**5'-AMP-activated protein kinase subunit gamma-1 (PRKAG1), Homo sapiens (entries 1 to 246 of 739)**

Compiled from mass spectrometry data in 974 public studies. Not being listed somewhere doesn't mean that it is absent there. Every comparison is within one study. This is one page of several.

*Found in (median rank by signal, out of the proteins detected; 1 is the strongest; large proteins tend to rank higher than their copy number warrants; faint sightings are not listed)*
anterior lens capsule; #590 of 5500 (1 study)
mesangial cells; #700 of 6800 (1 study)
MCF7 and T47D cells; #970 of 7400 (1 study)
HCT-15 cells; #860 of 5400 (1 study)
bone marrow-derived mesenchymal stromal cells; #340 of 650 (1 study)
LM2 cells; #1200 of 7400 (1 study)
NCI-H1568 cells; #1200 of 7200 (1 study)
hepatocytes; #860 of 3500 (7 studies, 730 to 1000)
kidney tubular epithelial cells; #1400 of 9200 (1 study)
soleus muscle; #1000 of 4700 (2 studies, 910 to 1100)
SW1463 cells; #1400 of 8600 (1 study)
HFFF2 cells; #1200 of 6700 (1 study)
SaOS-2 cells; #1300 of 7000 (1 study)
BxPC-3 cells; #930 of 3400 (2 studies, 930 to 940)
hepatocyte spheroids; #910 of 3200 (3 studies, 850 to 1000)
iPSC-derived dopaminergic neurons; #1500 of 8800 (1 study)
MOLT-4 cells; #1300 of 6100 (1 study)
liver; #1100 of 4700 (20 studies, middle half 930 to 1400)
colorectal cancer organoids; #1300 of 6200 (3 studies, 1200 to 1400)
primary hepatocytes; #1200 of 4900 (3 studies, 1100 to 1400)
sperm; #1100 of 4500 (6 studies, 620 to 1600)
NCI-H660 cells; #1600 of 9500 (1 study)
SK-MEL-2 cells; #1400 of 6600 (1 study)
Ewing sarcoma cells; #1500 of 7300 (1 study)
liver spheroids; #1000 of 3600 (2 studies, 900 to 1200)
synovial membrane; #1400 of 7000 (1 study)
placenta barrier model; #1500 of 7000 (1 study)
blood platelets; #900 of 2600 (4 studies, 710 to 1000)
MRC-5 cells (Homo sapiens with Simian adenovirus Y25 with Severe acute respiratory syndrome coronavirus 2); #1400 of 5900 (1 study)
pancreatic neuroendocrine neoplasm; #1500 of 7000 (1 study)
intestinal epithelial cell monolayers; #1300 of 5500 (1 study)
OKF6/TERT1 cells; #1200 of 4100 (1 study)
ovarian clear cell carcinoma cells; #1400 of 6100 (1 study)
BJ fibroblasts; #920 of 2500 (1 study)
iPSC-derived cardiac cells; #1500 of 6800 (1 study)
NB1 cells; #1700 of 8300 (2 studies, 1500 to 1900)
jejunal enterocytes; #1500 of 6200 (1 study)
reticulocytes; #640 of 1200 (1 study)
dental pulp stem cells; #1200 of 4400 (1 study)
iPSC-derived microglia; #1500 of 6500 (3 studies, 1300 to 2000)
iris; #1000 of 2800 (1 study)
lentoid bodies; #1800 of 8700 (1 study)
MFM223 and MDA-MB-231 cells; #1600 of 6900 (1 study)
HMy2.C1R cells; #1700 of 7700 (1 study)
IGROV1 cells; #1400 of 5200 (1 study)
SNU-423 cells; #1600 of 6600 (1 study)
differentiated neurons; #1100 of 3200 (1 study)
H460 cells; #1600 of 6500 (1 study)
LX-2 cells; #1700 of 7300 (2 studies, 1300 to 2000)
bone marrow mesenchymal progenitor cells; #1200 of 3500 (1 study)
iPSC-derived retinal pigment epithelium; #1700 of 7600 (1 study)
brain organoids (Homo sapiens with Oropouche virus); #1400 of 5200 (1 study)
LGG275 astrocytoma cells; #1500 of 5300 (1 study)
Calu-3 cells (Homo sapiens with Severe acute respiratory syndrome coronavirus 2); #1700 of 7400 (4 studies, 1200 to 3200)
SKOV3-IP1 cells; #1600 of 6300 (1 study)
NCI-H2030 cells; #1500 of 5600 (2 studies, 1300 to 1800)
1BR3-hTERT cells; #1700 of 7400 (1 study)
A549 cells (Homo sapiens with Influenza A virus); #1700 of 7100 (4 studies, 1600 to 2000)
skeletal muscle; #1000 of 2600 (12 studies, middle half 830 to 1500)
iPSC-derived neuronal cells; #1800 of 7600 (1 study)
neuroepithelial stem cells; #1200 of 3200 (1 study)
temporal cortex; #1400 of 4800 (2 studies, 1300 to 1600)
thoracic aorta; #1700 of 6800 (1 study)
Jurkat cells; #1700 of 6500 (15 studies, middle half 1500 to 2200)
adrenal gland; #1700 of 6300 (3 studies, 1400 to 2200)
lymphoma cell lines; #2000 of 9100 (1 study)
osteoblasts; #1800 of 7100 (1 study)
CaOV3 cells; #1500 of 5000 (1 study)
SK-MEL-147 cells; #1900 of 8000 (1 study)
jejunal mucosa; #1700 of 6400 (1 study)
microglia; #1800 of 7200 (1 study)
KM12C cells; #1800 of 6800 (1 study)
Caco-2 cells; #1500 of 5200 (5 studies, 1100 to 3100)
Ewing sarcoma xenograft tumors (Homo sapiens with Mus musculus); #1600 of 5600 (1 study)
skin-derived mast cells; #1400 of 4100 (1 study)
Tig120 fibroblasts; #1300 of 3500 (1 study)
T2 cells; #1500 of 4700 (1 study)
SK-OV-3 cells; #1500 of 4800 (3 studies, 1400 to 1800)
tear fluid; #1100 of 2700 (4 studies, 900 to 1600)
HFFF2 cells (Homo sapiens with Human betaherpesvirus 5); #1800 of 6800 (1 study)
Caco-2 cells (Homo sapiens with Severe acute respiratory syndrome coronavirus 2); #1600 of 5200 (3 studies, 1500 to 1800)
tumor; #1700 of 6200 (1 study)
OVSAHO cells; #1500 of 5000 (1 study)
enteroids; #1700 of 6300 (1 study)
HPAF-II cells; #1500 of 4900 (1 study)
iPSC-derived astrocytes (Homo sapiens with JC polyomavirus); #1900 of 7600 (1 study)
white matter; #1800 of 6900 (1 study)
iPSC-derived midbrain progenitor cells; #1800 of 6700 (1 study)
GSC456 glioblastoma stem cells; #1900 of 7000 (1 study)
KM12SM cells; #1800 of 6700 (1 study)
jejunal enteroids; #1800 of 6700 (1 study)
limbal epithelial stem cells; #1400 of 4100 (1 study)
osteosarcoma cells; #1900 of 7100 (1 study)
retinal pigment epithelium; #1900 of 7100 (1 study)
skeletal muscle fibers; #1100 of 2300 (4 studies, 940 to 1600)
SiHa cells (Homo sapiens with Human papillomavirus type 16); #1400 of 3900 (1 study)
glioma stem cells; #1900 of 7000 (3 studies, 1300 to 3800)
pericytes; #1800 of 6500 (1 study)
AC16 cells; #1800 of 6500 (2 studies, 1500 to 2100)
blood neutrophils; #1400 of 4000 (7 studies, 1200 to 2100)
bone marrow reticulocytes; #950 of 1700 (1 study)
giant cell tumor of bone cells; #1900 of 7000 (1 study)
LNCaP AI cells; #1900 of 6700 (1 study)
articular chondrocytes; #1900 of 7200 (1 study)
platelets; #1400 of 3500 (5 studies, 410 to 2200)
NIH:OVCAR-3 cells; #1600 of 4900 (1 study)
AsPC-1 cells; #1400 of 4000 (3 studies, 1200 to 1900)
293T cells (Homo sapiens with Severe acute respiratory syndrome coronavirus 2); #2000 of 7600 (1 study)
hepatic stellate cells; #1800 of 6400 (1 study)
AGS cells; #1700 of 5300 (3 studies, 1600 to 3100)
ovarian carcinoma; #1500 of 4400 (1 study)
kidney; #1500 of 3900 (5 studies, 830 to 2300)
prostate cancer organoids; #2000 of 7100 (1 study)
LS1034 cells; #2100 of 7900 (1 study)
U2OS cells; #1700 of 5400 (17 studies, middle half 1400 to 2400)
cultured cancer cells; #2100 of 8300 (1 study)
myocardium; #1200 of 2800 (1 study)
HFF-1 cells (Homo sapiens with Human betaherpesvirus 5); #1700 of 5100 (1 study)
intestinal organoid monolayers (Homo sapiens with microbial community); #1900 of 6300 (1 study)
OVCAR-3 cells; #2200 of 8700 (2 studies)
RERF-LC-KJ cells; #1300 of 3300 (1 study)
OECM-1 cells; #1900 of 6700 (1 study)
brown adipocytes; #1300 of 3100 (1 study)
telencephalic organoids; #1800 of 5900 (1 study)
A673 cells; #1800 of 5900 (2 studies, 1800 to 1900)
DLD-1 cells; #2100 of 7800 (4 studies, 1700 to 4300)
T-REx-293 cells; #2000 of 7100 (2 studies, 1900 to 2000)
T cells; #1700 of 5100 (3 studies, 1500 to 2300)
induced neurons; #2100 of 7600 (3 studies, 1900 to 2700)
PC-3 cells; #1700 of 5200 (9 studies, middle half 1400 to 1900)
bone marrow mesenchymal stromal cells; #1700 of 4800 (2 studies, 1400 to 1900)
H4 neuroglioma cells; #1400 of 3500 (1 study)
A375R cells; #1800 of 5600 (1 study)
TIG-3 cells; #2000 of 6700 (1 study)
cartilage chondrocytes; #1300 of 3100 (1 study)
OV81.2 cells; #2000 of 7200 (1 study)
prefrontal cortex; #2200 of 8500 (1 study)
synovial fibroblasts; #1900 of 6000 (1 study)
H1299 cells; #2100 of 7500 (2 studies, 1700 to 2400)
A375 cells; #1900 of 6000 (12 studies, middle half 1700 to 2000)
umbilical vein endothelial cells; #1900 of 5900 (3 studies, 1300 to 3200)
esophagus; #1800 of 5800 (3 studies, 1300 to 3200)
Capan-2 cells; #1700 of 4900 (1 study)
colon goblet cells; #2000 of 6800 (1 study)
midbrain organoids; #1900 of 6300 (1 study)
pancreas; #1600 of 4500 (5 studies, 1500 to 2000)
HCCLM3 cells; #1900 of 5800 (1 study)
adipose tissue mast cells; #1300 of 3000 (1 study)
TT cells; #2200 of 8100 (1 study)
K562 cells; #1900 of 6000 (22 studies, middle half 1400 to 2300)
DU145 cells; #1900 of 6200 (2 studies, 1700 to 2200)
ARPE-19 cells; #2000 of 6600 (2 studies)
MDA-MB-231-LM2 cells; #1800 of 5600 (1 study)
kidney organoids; #1600 of 4200 (1 study)
olfactory mucosa; #1400 of 3300 (1 study)
bladder cancer cell lines; #1700 of 4900 (1 study)
A549 cells (Homo sapiens with Influenza B virus); #1800 of 5300 (1 study)
QH cells; #1500 of 3500 (1 study)
skin mast cells; #1300 of 2900 (1 study)
MRC-5 cells; #1700 of 4700 (2 studies, 1200 to 2200)
NCI-H838 cells; #1400 of 3100 (1 study)
Ishikawa cells; #1800 of 5400 (2 studies, 1000 to 2600)
Flp-In 293 cells; #2200 of 7700 (1 study)
exocrine pancreas; #2000 of 6700 (1 study)
Panc 10.05 cells; #1800 of 5500 (1 study)
cancer-associated fibroblasts; #2000 of 6700 (2 studies, 1500 to 2600)
U251 cells; #2000 of 6600 (2 studies, 1200 to 2800)
Purkinje cells; #1500 of 3400 (1 study)
BLM cells; #2200 of 7700 (1 study)
neural progenitor cells; #2000 of 6500 (4 studies, 860 to 3800)
kidney tubulointerstitium; #2100 of 6800 (1 study)
Huh7 cells (Homo sapiens with SARS coronavirus); #2000 of 6500 (1 study)
cortical organoids; #1800 of 4900 (4 studies, 930 to 2600)
pancreatic tumor; #2300 of 8200 (2 studies, 1700 to 2900)
NCI-H23 cells; #1900 of 5400 (2 studies, 1600 to 2100)
GP2d cells; #2000 of 6200 (1 study)
pancreatic stroma; #1100 of 2000 (1 study)
temporal artery; #1600 of 4200 (1 study)
adipocytes; #1600 of 3700 (2 studies, 1000 to 2100)
gingival fibroblasts (Homo sapiens with Human alphaherpesvirus 1); #1800 of 5200 (1 study)
transplanted colon organoids; #1700 of 4700 (1 study)
Huh7 xenograft tumor (Homo sapiens with Mus musculus); #1700 of 4400 (1 study)
SNU-C5 cells (Homo sapiens with Escherichia coli); #2500 of 9100 (1 study)
RPE1 cells; #1700 of 4600 (3 studies, 1600 to 2500)
Huh7 cells (Homo sapiens with Severe acute respiratory syndrome coronavirus 2); #2200 of 7600 (1 study)
HFF-1 cells; #1900 of 5400 (3 studies, 1600 to 2100)
breast; #2000 of 5900 (3 studies, 1500 to 3200)
T24 cells; #2000 of 5700 (3 studies, 1700 to 3800)
peripheral blood mononuclear cells; #2000 of 6100 (4 studies, 1400 to 2800)
ovarian tumor; #2200 of 7300 (3 studies, 2100 to 2800)
brain; #2000 of 5700 (2 studies, 1900 to 2000)
dermal fibroblasts; #1900 of 5300 (8 studies, middle half 1600 to 2100)
UM-UC-3 cells; #1700 of 4100 (2 studies, 1600 to 1700)
HFFF-TERT fibroblasts; #2200 of 6900 (2 studies, 1800 to 2600)
hepatic progenitor cells; #1500 of 3400 (1 study)
EBC-1 cells; #2200 of 7100 (1 study)
kidney cortex; #1800 of 4600 (2 studies, 1600 to 2000)
HFFF-TERT fibroblasts (Homo sapiens with Vaccinia virus); #2200 of 6900 (2 studies, 1900 to 2500)
chronic lymphocytic leukemia cells; #1600 of 3800 (3 studies, 1400 to 2000)
colon organoids; #1900 of 5400 (2 studies, 1400 to 2500)
colon; #1800 of 4400 (6 studies, 1300 to 3000)
colorectal tumor; #1700 of 4000 (5 studies, 1400 to 2300)
melanoma; #2300 of 7300 (3 studies, 2000 to 2800)
K029A cells; #2200 of 6600 (1 study)
fibroblastic foci; #1400 of 2700 (1 study)
OPM-2 cells; #2400 of 8100 (1 study)
WM239A cells; #2300 of 7200 (1 study)
sputum; #1400 of 2600 (1 study)
prostate cancer cells; #2600 of 9600 (1 study)
SNU-C5 cells; #2400 of 8000 (1 study)
Huh7 cells (Homo sapiens with MERS coronavirus); #2200 of 6900 (1 study)
iPSC-derived cardioids; #1800 of 4600 (1 study)
neutrophils; #1500 of 3100 (4 studies, 1400 to 1700)
urothelial tumoroids; #1700 of 3800 (1 study)
iPSC-derived midbrain dopaminergic neurons; #2200 of 6800 (2 studies, 1900 to 2500)
HPNE cells; #1900 of 4900 (1 study)
liver sinusoidal endothelial cells; #2200 of 6800 (1 study)
ERα-CALUX cells; #1800 of 4700 (1 study)
cardiac endothelial cells; #2500 of 8400 (1 study)
U-87 MG cells; #2300 of 7400 (3 studies, 1700 to 4000)
hematopoietic stem cells; #1600 of 3500 (1 study)
OMM2.5 cells; #1600 of 3400 (1 study)
organotypic epidermis; #2200 of 6700 (1 study)
left ventricle; #1900 of 5000 (3 studies, 1700 to 3200)
Hep3B2.1-7 cells; #2200 of 6600 (1 study)
lymphoblastoid cells; #1600 of 3600 (2 studies, 1500 to 1700)
femoral artery; #1600 of 3600 (1 study)
iPSC-derived astrocytes; #2300 of 6800 (4 studies, 2000 to 2600)
hepatocyte-like cells; #1600 of 3300 (1 study)
Hs 578T cells; #2100 of 5600 (2 studies, 1900 to 2200)
N/TERT keratinocytes; #1900 of 4700 (1 study)
HAP1 cells; #2300 of 7000 (9 studies, middle half 2200 to 2700)
NCI-H1975 cells; #2400 of 7900 (1 study)
lung; #1900 of 4700 (7 studies, 1500 to 2700)
nasal mucosa; #1700 of 4000 (1 study)
lung tumor; #1900 of 4700 (5 studies, 1300 to 2100)
astrocytes; #1900 of 4800 (2 studies, 1700 to 2100)
cardiac fibroblasts; #1600 of 3200 (2 studies, 1400 to 1700)
T47D cells; #1900 of 4800 (7 studies, 950 to 2300)
monocytes; #1500 of 2800 (1 study)
MCF-7 cells; #1900 of 4800 (26 studies, middle half 1500 to 2500)
fibroblasts (Homo sapiens with Murine respirovirus); #2400 of 7300 (1 study)
DKFZ-BT66 cells; #2100 of 5700 (1 study)
HT-29 cells; #2700 of 9100 (3 studies, 2000 to 3600)
PSN1 cells; #2600 of 8900 (1 study)
iPSC-derived myoblasts; #2100 of 5700 (1 study)